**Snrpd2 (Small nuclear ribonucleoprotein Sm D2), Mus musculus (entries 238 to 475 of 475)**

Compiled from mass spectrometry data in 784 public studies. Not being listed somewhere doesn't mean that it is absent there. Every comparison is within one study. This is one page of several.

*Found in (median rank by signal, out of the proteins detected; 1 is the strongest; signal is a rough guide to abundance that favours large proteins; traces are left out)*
* spinal cord [rank 1000 of 3500 (3 studies, 920 to 1900)]
* sciatic nerve [rank 1300 of 5500 (6 studies, 830 to 1600)]
* Hoxb8-derived neutrophils [rank 1100 of 3900 (1 study)]
* NCU10K cells [rank 1000 of 3600 (1 study)]
* 4-cell embryo [rank 1000 of 3300 (2 studies, 870 to 1200)]
* alveolar type 2 cells [rank 1100 of 3700 (1 study)]
* colon [rank 1100 of 3400 (11 studies, middle half 720 to 1100)]
* colon absorptive progenitor cells [rank 730 of 1600 (1 study)]
* cone photoreceptors [rank 600 of 1100 (1 study)]
* liver [rank 1200 of 4800 (85 studies, middle half 1100 to 1700)]
* spinal cord neural stem cells [rank 1300 of 5400 (1 study)]
* type II pneumocytes [rank 730 of 1600 (1 study)]
* MH22a cells [rank 1400 of 6300 (1 study)]
* cortical projection neurons [rank 690 of 1400 (1 study)]
* MII oocytes [rank 1300 of 5200 (2 studies, 1300 to 1400)]
* right ventricle [rank 1300 of 4800 (4 studies, 1000 to 1700)]
* colon secretory progenitor cells [rank 620 of 1100 (1 study)]
* trachea [rank 670 of 1300 (1 study)]
* pericytes [rank 1300 of 5000 (1 study)]
* epididymal white adipose tissue [rank 1300 of 4800 (5 studies, 800 to 1600)]
* lung tumor-derived cells [rank 860 of 2000 (1 study)]
* late 2-cell embryo [rank 1400 of 5200 (2 studies)]
* morula [rank 770 of 1600 (3 studies, 750 to 990)]
* TtT/GF cells [rank 860 of 2000 (1 study)]
* left ventricle [rank 1400 of 4900 (4 studies, 1100 to 1800)]
* striatum [rank 1400 of 5400 (8 studies, middle half 860 to 1800)]
* brain [rank 1400 of 5000 (40 studies, middle half 1100 to 1700)]
* tibialis anterior muscle [rank 1100 of 3000 (1 study)]
* late 1-cell embryo [rank 1400 of 5200 (2 studies, 1400 to 1500)]
* visceral adipose tissue [rank 1600 of 6300 (2 studies, 1500 to 1600)]
* subcutaneous adipose tissue [rank 1600 of 6200 (2 studies, 1400 to 1700)]
* hypothalamus [rank 1200 of 3900 (9 studies, middle half 1200 to 1800)]
* heart left ventricle [rank 1400 of 4600 (4 studies, 560 to 2500)]
* motor cortex [rank 920 of 2100 (1 study)]
* 8-cell embryo [rank 990 of 2400 (3 studies, 820 to 1600)]
* renal proximal tubule cells [rank 920 of 2000 (1 study)]
* superior mesenteric artery [rank 1000 of 2400 (1 study)]
* bone marrow-derived dendritic cells (Mus musculus with Murine coronavirus) [rank 1100 of 2600 (1 study)]
* forebrain [rank 1400 of 4700 (2 studies, 1100 to 1700)]
* hippocampus [rank 1400 of 4500 (37 studies, middle half 1100 to 1600)]
* pulmonary artery smooth muscle cells [rank 1000 of 2200 (1 study)]
* podocytes [rank 1600 of 5500 (2 studies, 470 to 2700)]
* submandibular gland [rank 1300 of 3900 (1 study)]
* peripheral nerve [rank 1200 of 2900 (1 study)]
* back skin dermis [rank 930 of 1900 (1 study)]
* hippocampal CA pyramidal cell layer [rank 1300 of 3800 (1 study)]
* oocytes [rank 1300 of 3600 (4 studies, 1100 to 1400)]
* thalamus [rank 2000 of 8800 (1 study)]
* cerebral cortex [rank 1500 of 4500 (15 studies, middle half 1200 to 1600)]
* ear dermis [rank 970 of 2000 (1 study)]
* adipose tissue [rank 1800 of 6500 (1 study)]
* soleus muscle [rank 1600 of 4800 (5 studies, 1400 to 3000)]
* kidney (Mus musculus with Mouse kidney parvovirus) [rank 1000 of 2100 (1 study)]
* monocytic MDSCs [rank 980 of 1900 (1 study)]
* skeletal muscle [rank 1400 of 3700 (8 studies, middle half 1100 to 1700)]
* colon enterocytes [rank 880 of 1500 (1 study)]
* gastric epithelial cells [rank 1500 of 4400 (1 study)]
* brown adipose tissue [rank 1600 of 4700 (8 studies, middle half 1400 to 2000)]
* cortical astrocytes [rank 1900 of 6500 (1 study)]
* mini-oocytes [rank 1800 of 6000 (1 study)]
* colonic mucus [rank 920 of 1500 (1 study)]
* hippocampal graft (Homo sapiens with Mus musculus) [rank 2100 of 7600 (1 study)]
* heart [rank 1600 of 4300 (24 studies, middle half 1500 to 2000)]
* cortico-hippocampal neurons [rank 1500 of 3800 (1 study)]
* metaphase II oocytes [rank 1000 of 1600 (1 study)]
* cortex [rank 1500 of 3400 (4 studies, 980 to 4500)]
* aorta [rank 1700 of 4400 (3 studies, 1200 to 2000)]
* cardiomyocytes [rank 2000 of 5800 (2 studies, 1800 to 2200)]
* primary hepatocytes [rank 1800 of 4900 (2 studies, 1300 to 2400)]
* 2-cell embryo [rank 1000 of 1500 (1 study)]
* tendon [rank 1400 of 3000 (2 studies, 1300 to 1600)]
* mixed forebrain culture [rank 1500 of 3300 (1 study)]
* lymph node fibroblastic reticular cells [rank 1500 of 2800 (1 study)]
* medial prefrontal cortex [rank 1400 of 2400 (1 study)]
* 1-cell embryo [rank 1400 of 2500 (1 study)]
* corpus callosum [rank 2100 of 5100 (2 studies, 1600 to 2600)]
* sperm [rank 1900 of 4200 (3 studies, 1600 to 3400)]
* nucleus accumbens [rank 1800 of 3600 (2 studies, 1200 to 2400)]
* liver endothelial cells [rank 1900 of 4100 (1 study)]
* heart infarct border zone [rank 1600 of 2900 (1 study)]
* cultured hippocampal neurons [rank 2000 of 4400 (1 study)]
* synovial fluid [rank 1400 of 2000 (1 study)]
* muscle [rank 1900 of 3500 (2 studies, 1700 to 2100)]
* gastrocnemius muscle [rank 2100 of 4100 (3 studies, 2000 to 2500)]
* full-grown oocytes [rank 1900 of 3200 (2 studies, 1500 to 2300)]
* quadriceps muscle [rank 2300 of 4200 (2 studies, 2100 to 2500)]
* ventral tegmental area [rank 2000 of 3200 (1 study)]

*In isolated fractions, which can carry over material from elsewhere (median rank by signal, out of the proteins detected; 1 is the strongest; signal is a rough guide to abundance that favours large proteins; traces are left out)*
* liver, pericentric heterochromatin [rank 29 of 2100 (1 study)]
* brain, pericentric heterochromatin [rank 60 of 2800 (1 study)]
* liver, nucleus [rank 70 of 2800 (1 study)]
* brain, nucleus [rank 78 of 3100 (1 study)]
* pachytene/diplotene/diakinesis spermatocytes, chromatin [rank 80 of 2000 (1 study)]
* embryonic stem cells, nuclear extract [rank 100 of 3200 (2 studies, 88 to 120)]
* small intestinal epithelial cells, membranes [rank 170 of 6400 (1 study)]
* embryonic fibroblasts, chromatin gradient fraction 2 [rank 94 of 1900 (1 study)]
* embryonic fibroblasts, chromatin gradient fraction 4 [rank 95 of 1900 (1 study)]
* pluripotent stem cells, chromatin [rank 170 of 5600 (1 study)]
* C2C12 cells, nucleus [rank 180 of 5800 (1 study)]
* embryonic stem cells, acid-extracted histones [rank 89 of 1200 (1 study)]
* embryonic fibroblasts, chromatin gradient fraction 3 [rank 84 of 990 (1 study)]
* forebrain excitatory neurons, nucleus [rank 120 of 2100 (1 study)]
* embryonic stem cells, nucleus [rank 190 of 4200 (3 studies, 74 to 350)]
* stem cells, chromatin [rank 190 of 4300 (1 study)]
* embryonic stem cells, chromatin [rank 210 of 3400 (6 studies, 69 to 320)]
* hepatic stellate cells, membranes [rank 220 of 3900 (1 study)]
* cancer-associated fibroblasts, culture medium [rank 220 of 3400 (1 study)]
* brain microvessels, microvascular fragments [rank 370 of 9100 (1 study)]
* Engelbreth-Holm-Swarm sarcoma, extracellular matrix [rank 160 of 1600 (1 study)]
* early differentiated embryonic stem cells, chromatin [rank 270 of 4200 (1 study)]
* bone marrow, membranes [rank 390 of 8500 (1 study)]
* liver, nuclear extract [rank 350 of 6500 (1 study)]
* kidney, nuclear extract [rank 370 of 7200 (1 study)]
* mesothelial cells, membranes [rank 340 of 6000 (1 study)]
* small intestinal epithelial cells, cytosol [rank 320 of 4900 (1 study)]
* dental epithelium, nucleus [rank 210 of 2000 (1 study)]
* bone marrow neutrophils, neutrophil extracellular traps [rank 330 of 4600 (1 study)]
* Neuro-2a cells, insoluble fraction [rank 150 of 800 (1 study)]
* cortical neuron soma, soma [rank 400 of 5800 (1 study)]
* leptotene/zygotene spermatocytes, chromatin [rank 220 of 1700 (1 study)]
* epiblast stem cells, chromatin [rank 360 of 4000 (1 study)]
* bone marrow, cytoplasm [rank 490 of 7300 (1 study)]
* tail tendon, soluble fraction [rank 300 of 2600 (1 study)]
* mesothelial cells, cytosol [rank 420 of 4200 (1 study)]
* bone marrow neutrophils, neutrophil extracellular traps (Mus musculus with SFTS virus) [rank 420 of 4200 (1 study)]
* cytotoxic T cells, culture medium [rank 230 of 1000 (1 study)]
* gonadal white adipocytes, culture medium [rank 600 of 6900 (1 study)]
* SCLC cells, extracellular vesicles [rank 350 of 2300 (1 study)]
* hepatic stellate cells, cytosol [rank 410 of 3100 (1 study)]
* splenic dendritic cells, plasma membrane [rank 280 of 1400 (1 study)]
* cortical cultures, culture medium [rank 400 of 2500 (1 study)]
* lung, nuclear extract [rank 710 of 7400 (1 study)]
* embryonic stem cells, cytosol [rank 510 of 3300 (1 study)]
* embryonic fibroblasts, culture medium [rank 430 of 2300 (2 studies, 160 to 700)]
* cortical cultures, culture medium (Mus musculus with Human alphaherpesvirus 1) [rank 460 of 2600 (1 study)]
* Neuro-2a cells, soluble fraction [rank 320 of 1300 (1 study)]
* T-cell blasts, exosomes [rank 510 of 3100 (1 study)]
* prostate dorsolateral lobe, extracellular matrix [rank 320 of 1200 (1 study)]
* bone marrow c-Kit+ cells, culture medium [rank 310 of 1000 (1 study)]
* pancreas, soluble fraction [rank 680 of 4000 (1 study)]
* embryonic stem cells, mitotic chromosomes [rank 600 of 3100 (1 study)]
* neocortex, 80S ribosomes [rank 520 of 2200 (1 study)]
* bone marrow-derived dendritic cells, phagosomes [rank 540 of 2300 (1 study)]
* primary hepatocytes, culture medium [rank 620 of 2900 (1 study)]
* J774 macrophages, light membranes [rank 670 of 3100 (1 study)]
* brain endothelial cells, culture medium [rank 540 of 2000 (1 study)]
* induced regulatory T cells, cell surface [rank 610 of 2400 (1 study)]
* retina outer nuclear layer, outer nuclear layer [rank 740 of 3200 (1 study)]
* GT1-7 cells, mitochondria [rank 790 of 3400 (1 study)]
* MH-S cells, extracellular vesicles [rank 890 of 4300 (1 study)]
* T-cell blasts, T-cell immunological synaptosomes [rank 950 of 3300 (1 study)]
* liver, membranes [rank 1000 of 3500 (1 study)]
* C2C12 cells, cytoplasm [rank 1500 of 6900 (1 study)]
* cerebral cortex, synaptoneurosomes [rank 1700 of 8600 (1 study)]
* liver, cytoplasm [rank 1700 of 6600 (1 study)]
* cerebral cortex, cytosol [rank 2000 of 8200 (1 study)]
* hippocampus, cytosol [rank 2100 of 7800 (1 study)]

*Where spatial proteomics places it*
* nucleus, non-chromatin [E14TG2a cells]
* nucleus [liver]

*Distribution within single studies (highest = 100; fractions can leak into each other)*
* blastocyst 100, morula 32, 8-cell embryo 19, 4-cell embryo 16, down to 2-cell embryo 11
* thymus 100, spleen 79, lung 20
* blastocyst 100, morula 58, 8-cell embryo 53, 4-cell embryo 43, down to late 1-cell embryo 31
* microglia 100, cultured microglia 36, BV-2 cells 20
* bone marrow 100, small intestine 94, spleen 82, large intestine 70, down to skeletal muscle 25
* dorsal root ganglion 100, paw skin 86, dorsal spinal cord 66, sciatic nerve 36
* fractions of neural stem cells: nucleus 100, cytosol 26, whole 22
* cerebellum 100, olfactory bulb 73, frontal cortex 58, tectum 54, down to striatum 46
* fractions of 4T1 cells: large extracellular vesicles 100, 2800 g pellet 94, small extracellular vesicles 80, blebbisomes 23, down to motile vesicles 14

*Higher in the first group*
* trametinib plus nintedanib (3 days) vs untreated, in secreted proteins in concentrated culture supernatant of mouse 9091 pancreatic cancer cells: 1.6× (n=3)
* trametinib plus nintedanib (7 days) vs untreated, in secreted proteins in concentrated culture supernatant of mouse 9091 pancreatic cancer cells: 1.7× (n=3)
* angiotensin II infusion vs saline, in aorta segments of adult male Ldlr-/- mice: 1.6× (n=48)
* blastocyst vs full-grown oocyte, in blastocysts from C57BL/6J female x PWK/PhJ male mice, cultured in vitro from 8-cell embryos vs full-grown oocytes of C57BL/6J female mice: 4.8× (n=2)
* mTOR inhibitor (2 days) vs normal E4.5, in single pre-implantation mouse embryos: 2.7× (n=5)
* neonatal vs normal-hearing adult, in cochleae of male BALB/c mice vs cochleae of adult male BALB/c mice: 2.7× (n=3)
* 8 weeks high-fat diet vs 8 weeks regular chow, in epididymal visceral white adipose tissue of mice: 8.3× (n=5)
* 4 weeks high-fat diet then 4 weeks chow vs 8 weeks regular chow, in epididymal visceral white adipose tissue of mice: 9.8× (n=5)
* COX10 knockout vs wild type, in gastrocnemius muscle of adult male mice: 2.1× (n=3)
* Bud23 knockout (Mck-Cre) vs Cre-negative littermate control, in hearts of 26-day-old Bud23 fl/fl mice: 1.6× (n=3)
* unilateral ureteral obstruction vs sham operation, in kidney of adult mice: 2× (n=5)
* Apc/Smad4 intestinal cancer cachexia vs wild-type littermates, females, in liver of C57BL/6N-background mice: 1.3× (n=2)
* SEKI melanoma xenograft cachexia vs tumour-free controls, females, in liver of BALB/c nude mice: 1.3× (n=2)
* pirfenidone vs vehicle in Nedd4-2 conditional knockout mice, in lungs of adult mice with doxycycline-inducible Nedd4-2 deletion in lung epithelial cells and littermate controls: 1.7× (n=8)
* 4F mini-oocytes (day 21) vs in vivo fully grown oocytes, in oocyte-like cells (mini-oocytes) induced in culture from mouse embryonic stem cells vs fully grown oocytes collected from ovaries of mice: 2.2× (n=3)
* 8F mini-oocytes (day 21) vs in vivo fully grown oocytes, in oocyte-like cells (mini-oocytes) induced in culture from mouse embryonic stem cells vs fully grown oocytes collected from ovaries of mice: 1.8× (n=3)
* IFN-γ activation vs resting, in phagosomes isolated from RAW264.7 mouse macrophages: 2× (n=3)
* Pkp2 conditional knockout vs control, in right ventricle of mice: 1.8× (n=5)

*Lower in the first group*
* low-quality vs standard-quality feeder layer, medium at 16 h, in conditioned medium of lethally irradiated mouse 3T3-J2 fibroblast feeder cells: 1.6× (n=3)
* 4 weeks vs 1 week of age, in brain of C57BL/6J mice: 1.6× (n=9)
* day 4 neutrophils vs day 0 progenitors, control cells, in neutrophils differentiated from mouse Hoxb8 cells for 4 days vs mouse Hoxb8 cell-derived progenitors, before differentiation: 1.6× (n=3)
* differentiated enterocyte-like state (Wnt inhibition with IWP-2) vs crypt-like state (Wnt stimulation with CHIR99021), in mini-gut organoids grown from mouse Lgr5+ intestinal stem cells in Matrigel: 1.6× (n=3)
* differentiated (Wnt inhibition, IWP-2) vs crypt-like (Wnt stimulation, CHIR99021), in mini-gut organoids grown in Matrigel from mouse Lgr5+ intestinal stem cells: 1.6× (n=3)
* 4 weeks vs 1 week of age, in kidney of C57BL/6J mice: 1.7× (n=10)
* postnatal day 1 vs embryonic day 15.5, wild type, in whole lenses of postnatal day 1 C57BL/6J mice vs whole lenses of embryonic day 15.5 C57BL/6J mice: 1.4× (n=3)
* Nedd4-2 conditional knockout vs control, both on vehicle food, in lungs of adult mice with doxycycline-inducible Nedd4-2 deletion in lung epithelial cells and littermate controls: 2× (n=8)
* IgE, IL-4 and IL-33 vs untreated, in cultured primary mouse mast cells: 1.5× (n=4)
* RNF185 shRNA knockdown vs empty pLKO vector control, in mouse prostate cancer MPC3 cells: 1.5× (n=3)
* postnatal day 5 vs day 2, in oocytes isolated from mouse ovaries: 1.7× (n=6)
* postnatal day 15 vs day 10, in oocytes isolated from mouse ovaries: 1.8× (n=6)
* beta-cell Atg7 knockout vs littermate control, in islets of Langerhans from young adult mice: 1.3× (n=3)
* oim/oim vs wild type, C57BL/6J background, in tail tendon of 18-week-old female C57BL/6J mice, high-salt and SDS extract fraction: 2.2× (n=3)

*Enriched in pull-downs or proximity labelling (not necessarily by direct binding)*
* anti-EZH2 pull-down vs IgG control, in immunoprecipitates from the cytoplasmic fraction of mouse B16 melanoma cells: quantified only in EZH2 IP (n=3)
* anti-RBM5 rabbit antibody pull-down vs no-antibody control, wild type, in brain tissue of wild-type and R6/2 Huntington's disease model mice, co-immunoprecipitation: 2.3× (n=4)
* NET RNA probe pull-down vs FLUC RNA probe pull-down, in lysates of differentiated mouse CAD cells: 3.1× (n=4)
* TRAK RNA probe pull-down vs FLUC RNA probe pull-down, in lysates of differentiated mouse CAD cells: 2.7× (n=4)
* MECP2 BioID pull-down vs luciferase BioID control, in BioID streptavidin pull-downs from cultured mouse cortical neurons: 2.1× (n=3)
* FUS pull-down vs control pull-down, in affinity pull-downs from cultured mouse cells: 53× (n=4)
* anti-GR pull-down vs IgG pull-down, in wild-type cells, in anti-GR ChIP pull-downs from mouse embryonic fibroblasts: quantified only in wild-type GR (n=3)
* FOXL2 antibody pull-down vs no-antibody control, E14.5, in chromatin from ovaries of E14.5 C57BL/6 mouse embryos: quantified only in E14.5 FOXL2 (n=2)
* Morc3-3xFLAG pull-down vs untagged control pull-down, in anti-FLAG pull-downs from crosslinked chromatin of mouse embryonic stem cells: quantified only in Morc3-FLAG (n=3)
* mTurbo-RBM7 (10 min biotin) vs untagged cells (10 min biotin), in streptavidin pull-downs from mouse embryonic stem cells: quantified only in RBM7 10 min (n=3)
* TRF2 ChIP vs IgG ChIP, in ChIP pull-downs of crosslinked chromatin from mouse liver: 8.4× (n=4)
* NET RNA probe pull-down vs FLUC RNA probe pull-down, in lysates of differentiated mouse Neuro-2a cells: 3.3× (n=4)
* TRAK RNA probe pull-down vs FLUC RNA probe pull-down, in lysates of differentiated mouse Neuro-2a cells: 3.6× (n=4)
* MCM2-TurboID pull-down vs control, in streptavidin pull-downs of biotinylated proteins from S-phase synchronized mouse NIH3T3 cells: 56× (n=2)
* POLE3-TurboID pull-down vs control, in streptavidin pull-downs of biotinylated proteins from S-phase synchronized mouse NIH3T3 cells: 38× (n=2)
* POLE4-TurboID pull-down vs control, in streptavidin pull-downs of biotinylated proteins from S-phase synchronized mouse NIH3T3 cells: 18× (n=2)
* Biotin-pd7SK pull-down vs scrambled Biotin-scr control, in streptavidin pull-downs with biotinylated RNA oligonucleotides from lysate of mouse NSC-34 cells: 5.4× (n=3)
* FOXL2 antibody pull-down vs no-antibody control, 8 weeks, in chromatin from ovaries of 8-week-old C57BL/6 mice: quantified only in 8 wk FOXL2 (n=4)
* 5' triphosphate ssRNA vs 5' hydroxyl ssRNA, in nucleic acid affinity pull-downs from lysates of mouse RAW 264.7 macrophages: 3.6× (n=4)
* 5' cap ssRNA vs 5' hydroxyl ssRNA, in nucleic acid affinity pull-downs from lysates of mouse RAW 264.7 macrophages: 130× (n=4)
* 5' cap0 ssRNA vs 5' hydroxyl ssRNA, in nucleic acid affinity pull-downs from lysates of mouse RAW 264.7 macrophages: 200× (n=4)
* 5' cap1 ssRNA vs 5' hydroxyl ssRNA, in nucleic acid affinity pull-downs from lysates of mouse RAW 264.7 macrophages: 140× (n=4)
* 5' cap0 dsRNA vs 5' hydroxyl dsRNA, in nucleic acid affinity pull-downs from lysates of mouse RAW 264.7 macrophages: 83× (n=4)

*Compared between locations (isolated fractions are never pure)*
* MoVes vs small EVs, in extracellular vesicles from mouse 4T1 breast cancer cells: 5.1× lower (n=3)
* MoVes vs large EVs, in extracellular vesicles from mouse 4T1 breast cancer cells: 8.2× lower (n=3)
* brain capillary fraction vs whole brain lysate, in Mus musculus: 2.4× higher (n=4)
* isolated brain endothelial cells vs full brain tissue, in Mus musculus: 3.5× higher (n=4)
* cerebellum vs frontal cortex, in Mus musculus: 1.6× higher (n=8)
* dentate gyrus granule cells vs CA pyramidal cells, in Mus musculus: 2.3× higher (n=2)
* lung vs liver, ZT7, in Mus musculus nuclear extract: 2.8× lower (n=3)
* nucleus vs whole cell input, in mouse neural stem cells: 4.6× higher (n=4)
* nucleus vs cytosol, in mouse neural stem cells: 3.7× higher (n=4)
* outer nuclear layer vs photoreceptor segments, in control mice, in Mus musculus: 4.5× higher (n=6)
* TIS vs parental cell lysate, in Mus musculus T-cell blasts: 2.8× lower (n=3)
* exosomes vs parental cell lysate, in Mus musculus T-cell blasts: 2.1× lower (n=3)
* telencephalon vs cerebellum, in Mus musculus: 1.6× lower (n=4)

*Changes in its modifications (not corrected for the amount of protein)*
* S2 phosphorylation (P62317): JAK2 V617F vs wild-type JAK2, both untreated, in mouse Ba/F3 pro-B cells expressing JAK2: quantified only in WT untreated (n=4)
* S2 phosphorylation (P62317): EPO vs untreated, wild-type JAK2, in mouse Ba/F3 pro-B cells expressing JAK2: 2.2× higher (n=4)
* S2 phosphorylation (P62316): 4OHT induction of cRAF-ErT2 (2 h) vs non-induced, both with DMSO, in Erk1-knockout, Erk2-null mouse embryonic stem cells expressing analogue-sensitive Erk2 Q103A and inducible cRAF-ErT2: 1.6× lower (n=3)